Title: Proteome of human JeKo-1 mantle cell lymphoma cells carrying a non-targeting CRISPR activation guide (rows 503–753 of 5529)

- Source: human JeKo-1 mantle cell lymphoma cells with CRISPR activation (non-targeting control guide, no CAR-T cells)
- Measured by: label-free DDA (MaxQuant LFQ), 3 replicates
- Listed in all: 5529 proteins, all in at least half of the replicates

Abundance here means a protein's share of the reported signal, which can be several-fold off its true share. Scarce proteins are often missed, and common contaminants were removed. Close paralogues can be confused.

rank	symbol	description	abundance (%)
503	SARS1	Serine--tRNA ligase, cytoplasmic	0.044
504	SNRNP70	U1 small nuclear ribonucleoprotein 70 kDa	0.044
505	RAD50	DNA repair protein RAD50	0.044
506	GNB1	Guanine nucleotide-binding protein G(I)/G(S)/G(T) subunit beta-1	0.044
507	COPB1	Coatomer subunit beta	0.043
508	HADHB	Trifunctional enzyme subunit beta, mitochondrial	0.043
509	FH	Fumarate hydratase, mitochondrial	0.043
510	RRP12	RRP12-like protein	0.043
511	EIF4B	Eukaryotic translation initiation factor 4B	0.043
512	CARS1	Cysteine--tRNA ligase, cytoplasmic	0.043
513	ALDH18A1	Delta-1-pyrroline-5-carboxylate synthase	0.043
514	NPEPPS	Puromycin-sensitive aminopeptidase	0.043
515	FKBP3	Peptidyl-prolyl cis-trans isomerase FKBP3	0.043
516	GMPS	GMP synthase [glutamine-hydrolyzing]	0.043
517	DNPH1	5-hydroxymethyl-dUMP N-hydrolase	0.043
518	HCFC1	Host cell factor 1	0.043
519	HMGA1	High mobility group protein HMG-I/HMG-Y	0.042
520	MSH6	DNA mismatch repair protein Msh6	0.042
521	BTK	Tyrosine-protein kinase BTK	0.042
522	CHORDC1	Cysteine and histidine-rich domain-containing protein 1	0.042
523	UBR4	E3 ubiquitin-protein ligase UBR4	0.042
524	ATP5F1C	ATP synthase F(1) complex subunit gamma, mitochondrial	0.042
525	DDX46	Probable ATP-dependent RNA helicase DDX46	0.042
526	AK2	Adenylate kinase 2, mitochondrial	0.042
527	HYOU1	Hypoxia up-regulated protein 1	0.042
528	PDIA6	Protein disulfide-isomerase A6	0.042
529	HNRNPUL1	Heterogeneous nuclear ribonucleoprotein U-like protein 1	0.042
530	PSMC1	26S proteasome regulatory subunit 4	0.041
531	RANGAP1	Ran GTPase-activating protein 1	0.041
532	CSNK2A1/CSNK2A3	Casein kinase II subunit alpha	0.041
533	NUDT21	Cleavage and polyadenylation specificity factor subunit 5	0.041
534	EIF3J	Eukaryotic translation initiation factor 3 subunit J	0.041
535	NACA	Nascent polypeptide-associated complex subunit alpha	0.041
536	PAK2	Serine/threonine-protein kinase PAK 2	0.041
537	PDS5A	Sister chromatid cohesion protein PDS5 homolog A	0.041
538	CDC42	Cell division control protein 42 homolog	0.041
539	NSFL1C	NSFL1 cofactor p47	0.04
540	CDC37	Hsp90 co-chaperone Cdc37	0.04
541	PYCR1	Pyrroline-5-carboxylate reductase 1, mitochondrial	0.04
542	HSP90AB4P	Putative heat shock protein HSP 90-beta 4	0.04
543	PSMD6	26S proteasome non-ATPase regulatory subunit 6	0.04
544	FUS	RNA-binding protein FUS	0.04
545	DNM2	Dynamin-2	0.04
546	SFN	14-3-3 protein sigma	0.04
547	THRAP3	Thyroid hormone receptor-associated protein 3	0.04
548	HNRNPH3	Heterogeneous nuclear ribonucleoprotein H3	0.04
549	B4DLN1	Mitochondrial dicarboxylate carrier	0.04
550	FERMT3	Fermitin family homolog 3	0.04
551	CNBP	CCHC-type zinc finger nucleic acid binding protein	0.04
552	FMC1/LUC7L2	Protein FMC1 homolog	0.04
553	THOP1	Thimet oligopeptidase	0.039
554	MTREX	Exosome RNA helicase MTR4	0.039
555	PSPC1	Paraspeckle component 1	0.039
556	NME1	Nucleoside diphosphate kinase A	0.039
557	HEATR1	HEAT repeat-containing protein 1	0.039
558	PSMB1	Proteasome subunit beta type-1	0.039
559	PSMA6	Proteasome subunit alpha type-6	0.038
560	TFRC	Transferrin receptor protein 1	0.038
561	CAPRIN1	Caprin-1	0.038
562	PSMC5	26S proteasome regulatory subunit 8	0.038
563	SAR1A	Small COPII coat GTPase SAR1A	0.038
564	DYNLL1	Dynein light chain 1, cytoplasmic	0.038
565	RTCB	RNA-splicing ligase RtcB homolog	0.038
566	ADH5	Alcohol dehydrogenase class-3	0.038
567	ISG15	Ubiquitin-like protein ISG15	0.038
568	GNAI2	Guanine nucleotide-binding protein G(i) subunit alpha-2	0.038
569	MYL6	Myosin light polypeptide 6	0.038
570	DEK	Protein DEK	0.038
571	IPO4	Importin-4	0.038
572	FUBP1	Far upstream element-binding protein 1	0.037
573	EML4	Echinoderm microtubule-associated protein-like 4	0.037
574	DLST	Dihydrolipoyllysine-residue succinyltransferase component of 2-oxoglutarate dehydrogenase complex, mitochondrial	0.037
575	HLA-A	HLA class I histocompatibility antigen, A alpha chain	0.037
576	SARNP	SAP domain-containing ribonucleoprotein	0.037
577	PSMB2	Proteasome subunit beta type-2	0.037
578	PFKL	ATP-dependent 6-phosphofructokinase, liver type	0.037
579	FDPS	Farnesyl pyrophosphate synthase	0.037
580	PSMD7	26S proteasome non-ATPase regulatory subunit 7	0.037
581	DPYSL2	Dihydropyrimidinase-related protein 2	0.037
582	FKBP5	Peptidyl-prolyl cis-trans isomerase FKBP5	0.037
583	EIF6	Eukaryotic translation initiation factor 6	0.036
584	CBX3	Chromobox protein homolog 3	0.036
585	U2AF1	Splicing factor U2AF 35 kDa subunit	0.036
586	PSMA4	Proteasome subunit alpha type-4	0.036
587	SEC31A	Protein transport protein Sec31A	0.036
588	NCBP1	Nuclear cap-binding protein subunit 1	0.036
589	GEMIN5	Gem-associated protein 5	0.036
590	U2AF2	Splicing factor U2AF 65 kDa subunit	0.036
591	PPM1G	Protein phosphatase 1G	0.036
592	PTPRC	Receptor-type tyrosine-protein phosphatase C	0.036
593	CDC5L	Cell division cycle 5-like protein	0.036
594	HSPA1B/HSPA1A	Heat shock 70 kDa protein 1B	0.036
595	H3-7	Histone H3-7	0.035
596	ANXA6	Annexin A6	0.035
597	CORO1C	Coronin-1C	0.035
598	GALK1	Galactokinase	0.035
599	ACIN1	Apoptotic chromatin condensation inducer in the nucleus	0.035
600	NUP93	Nuclear pore complex protein Nup93	0.035
601	RPA1	Replication protein A 70 kDa DNA-binding subunit	0.035
602	ACOT7	Cytosolic acyl coenzyme A thioester hydrolase	0.035
603	CSDE1	Cold shock domain-containing protein E1	0.035
604	RPN1	Dolichyl-diphosphooligosaccharide--protein glycosyltransferase subunit 1	0.035
605	ARPC3	Actin-related protein 2/3 complex subunit 3	0.035
606	TOP2B	DNA topoisomerase 2-beta	0.035
607	ADK	Adenosine kinase	0.035
608	SYNCRIP	Heterogeneous nuclear ribonucleoprotein Q	0.035
609	HARS1	Histidine--tRNA ligase, cytoplasmic	0.034
610	NFKB2	Nuclear factor NF-kappa-B p100 subunit	0.034
611	OLA1	Obg-like ATPase 1	0.034
612	CAT	Catalase	0.034
613	GTPBP4	GTP-binding protein 4	0.034
614	DNAJA2	DnaJ homolog subfamily A member 2	0.034
615	IGF2BP3	Insulin-like growth factor 2 mRNA-binding protein 3	0.034
616	SF1	Splicing factor 1	0.034
617	DNAJC8	DnaJ homolog subfamily C member 8	0.034
618	XRN2	5'-3' exoribonuclease 2	0.034
619	NUTF2	Nuclear transport factor 2	0.034
620	TWF2	Twinfilin-2	0.034
621	POLD1	DNA polymerase delta catalytic subunit	0.034
622	ACTR1A	Alpha-centractin	0.034
623	GSTO1	Glutathione S-transferase omega-1	0.034
624	NAPA	Alpha-soluble NSF attachment protein	0.034
625	SDHA	Succinate dehydrogenase [ubiquinone] flavoprotein subunit, mitochondrial	0.034
626	UQCRC1	Cytochrome b-c1 complex subunit 1, mitochondrial	0.033
627	PRPF6	Pre-mRNA-processing factor 6	0.033
628	RPS28	Small ribosomal subunit protein eS28	0.033
629	CMTR1	Cap-specific mRNA (nucleoside-2'-O-)-methyltransferase 1	0.033
630	DDX19A	ATP-dependent RNA helicase DDX19A	0.033
631	SMARCC1	SWI/SNF complex subunit SMARCC1	0.033
632	WDR6	tRNA (34-2'-O)-methyltransferase regulator WDR6	0.033
633	SERPINB9	Serpin B9	0.033
634	STRAP	Serine-threonine kinase receptor-associated protein	0.033
635	SRP72	Signal recognition particle subunit SRP72	0.033
636	UBA6	Ubiquitin-like modifier-activating enzyme 6	0.033
637	STAT1	Signal transducer and activator of transcription 1-alpha/beta	0.033
638	NNT	NAD(P) transhydrogenase, mitochondrial	0.033
639	AIMP1	Aminoacyl tRNA synthase complex-interacting multifunctional protein 1	0.033
640	SF3A3	Splicing factor 3A subunit 3	0.032
641	PSMC3	26S proteasome regulatory subunit 6A	0.032
642	XPOT	Exportin-T	0.032
643	NUP210	Nuclear pore membrane glycoprotein 210	0.032
644	ARF1/ARF3	ADP-ribosylation factor 1	0.032
645	ARCN1	Coatomer subunit delta	0.032
646	CKAP5	Cytoskeleton-associated protein 5	0.032
647	UBE2I	SUMO-conjugating enzyme UBC9	0.032
648	HSPB1	Heat shock protein beta-1	0.032
649	TRIM25	E3 ubiquitin/ISG15 ligase TRIM25	0.032
650	CIAPIN1	Anamorsin	0.032
651	IGF2BP1	Insulin-like growth factor 2 mRNA-binding protein 1	0.032
652	OGDH	2-oxoglutarate dehydrogenase complex component E1	0.032
653	PNN	Pinin	0.032
654	EIF3H	Eukaryotic translation initiation factor 3 subunit H	0.032
655	SLIRP	SRA stem-loop-interacting RNA-binding protein, mitochondrial	0.032
656	COPB2	Coatomer subunit beta'	0.031
657	TIMM44	Mitochondrial import inner membrane translocase subunit TIM44	0.031
658	ABCF1	ATP-binding cassette sub-family F member 1	0.031
659	PDHA1	Pyruvate dehydrogenase E1 component subunit alpha, somatic form, mitochondrial	0.031
660	ATP1A1	Sodium/potassium-transporting ATPase subunit alpha-1	0.031
661	UBA2	SUMO-activating enzyme subunit 2	0.031
662	ATP2A3	Sarcoplasmic/endoplasmic reticulum calcium ATPase 3	0.031
663	FLNB	Filamin-B	0.031
664	ANXA7	Annexin A7	0.031
665	EIF3D	Eukaryotic translation initiation factor 3 subunit D	0.031
666	PSMD12	26S proteasome non-ATPase regulatory subunit 12	0.031
667	DDX6	Probable ATP-dependent RNA helicase DDX6	0.031
668	UBE2D2	Ubiquitin-conjugating enzyme E2 D2	0.031
669	TBCA	Tubulin-specific chaperone A	0.031
670	TBL3	Transducin beta-like protein 3	0.031
671	DUT	Deoxyuridine 5'-triphosphate nucleotidohydrolase, mitochondrial	0.031
672	ASNS	Asparagine synthetase [glutamine-hydrolyzing]	0.031
673	STOML2	Stomatin-like protein 2, mitochondrial	0.031
674	TARDBP	TAR DNA-binding protein 43	0.031
675	DOCK2	Dedicator of cytokinesis protein 2	0.031
676	TCERG1	Transcription elongation regulator 1	0.031
677	RPS24	Small ribosomal subunit protein eS24	0.03
678	TXNRD1	Thioredoxin reductase 1, cytoplasmic	0.03
679	MTA2	Metastasis-associated protein MTA2	0.03
680	CYFIP2	Cytoplasmic FMR1-interacting protein 2	0.03
681	SRP14	Signal recognition particle 14 kDa protein	0.03
682	GRPEL1	GrpE protein homolog 1, mitochondrial	0.03
683	RAB11B	Ras-related protein Rab-11B	0.03
684	TCOF1	Treacle protein	0.03
685	CDK4	Cyclin-dependent kinase 4	0.03
686	H2AC21	Histone H2A type 2-B	0.03
687	ECPAS	Proteasome adapter and scaffold protein ECM29	0.03
688	RPS15	Small ribosomal subunit protein uS19	0.03
689	SRP68	Signal recognition particle subunit SRP68	0.03
690	COX4I1	Cytochrome c oxidase subunit 4 isoform 1, mitochondrial	0.03
691	GFPT1	Glutamine--fructose-6-phosphate aminotransferase [isomerizing] 1	0.03
692	IDE	Insulin-degrading enzyme	0.03
693	DBI	Acyl-CoA-binding protein	0.03
694	ETFA	Electron transfer flavoprotein subunit alpha, mitochondrial	0.03
695	PSMC6	26S proteasome regulatory subunit 10B	0.03
696	DKC1	H/ACA ribonucleoprotein complex subunit DKC1	0.03
697	ARPC4	Actin-related protein 2/3 complex subunit 4	0.029
698	UGGT1	UDP-glucose:glycoprotein glucosyltransferase 1	0.029
699	RNASEH2A	Ribonuclease H2 subunit A	0.029
700	LASP1	LIM and SH3 domain protein 1	0.029
701	NUDT5	ADP-sugar pyrophosphatase	0.029
702	PELP1	Proline-, glutamic acid- and leucine-rich protein 1	0.029
703	UBE2V1	Ubiquitin-conjugating enzyme E2 variant 1	0.029
704	RPS21	Small ribosomal subunit protein eS21	0.029
705	TOMM70	Mitochondrial import receptor subunit TOM70	0.029
706	ARHGEF2	Rho guanine nucleotide exchange factor 2	0.029
707	DDX24	ATP-dependent RNA helicase DDX24	0.029
708	ARHGAP4	Rho GTPase-activating protein 4	0.029
709	ERH	Enhancer of rudimentary homolog	0.029
710	LMNA	Prelamin-A/C	0.029
711	DBN1	Drebrin	0.029
712	SUGT1	Protein SGT1 homolog	0.029
713	RPL36	Large ribosomal subunit protein eL36	0.029
714	RNH1	Ribonuclease inhibitor	0.029
715	RTRAF	RNA transcription, translation and transport factor protein	0.029
716	NAP1L4	Nucleosome assembly protein 1-like 4	0.029
717	ANXA11	Annexin A11	0.029
718	PPAT	Amidophosphoribosyltransferase	0.029
719	PSAT1	Phosphoserine aminotransferase	0.029
720	RANBP2	E3 SUMO-protein ligase RanBP2	0.029
721	PAPSS1	Bifunctional 3'-phosphoadenosine 5'-phosphosulfate synthase 1	0.028
722	SKP1	S-phase kinase-associated protein 1	0.028
723	KPNA2	Importin subunit alpha-1	0.028
724	DBNL	Drebrin-like protein	0.028
725	CIRBP	Cold-inducible RNA-binding protein	0.028
726	MARCKS	Myristoylated alanine-rich C-kinase substrate	0.028
727	NCAPG	Condensin complex subunit 3	0.028
728	SAE1	SUMO-activating enzyme subunit 1	0.028
729	CPNE1	Copine-1	0.028
730	ATP5PO	ATP synthase peripheral stalk subunit OSCP, mitochondrial	0.028
731	SLC25A6	ADP/ATP translocase 3	0.028
732	UQCRC2	Cytochrome b-c1 complex subunit 2, mitochondrial	0.028
733	PPID	Peptidyl-prolyl cis-trans isomerase D	0.028
734	HDGFL2	Hepatoma-derived growth factor-related protein 2	0.028
735	STAT6	Signal transducer and activator of transcription 6	0.028
736	ERP44	Endoplasmic reticulum resident protein 44	0.028
737	VCL	Vinculin	0.028
738	FARSA	Phenylalanine--tRNA ligase alpha subunit	0.028
739	PRKAR1A	cAMP-dependent protein kinase type I-alpha regulatory subunit	0.028
740	PUF60	Poly(U)-binding-splicing factor PUF60	0.028
741	PDS5B	Sister chromatid cohesion protein PDS5 homolog B	0.028
742	BUB3	Mitotic checkpoint protein BUB3	0.028
743	BTF3	Transcription factor BTF3	0.028
744	SNRPA1	U2 small nuclear ribonucleoprotein A'	0.028
745	CSK	Tyrosine-protein kinase CSK	0.028
746	TBCD	Tubulin-specific chaperone D	0.028
747	MAGOH	Protein mago nashi homolog	0.027
748	RAB7A	Ras-related protein Rab-7a	0.027
749	RNASEH2B	Ribonuclease H2 subunit B	0.027
750	SNRNP40	U5 small nuclear ribonucleoprotein 40 kDa protein	0.027
751	SUB1	Activated RNA polymerase II transcriptional coactivator p15	0.027
752	MMS19	MMS19 nucleotide excision repair protein homolog	0.027
753	PFKM	ATP-dependent 6-phosphofructokinase, muscle type	0.027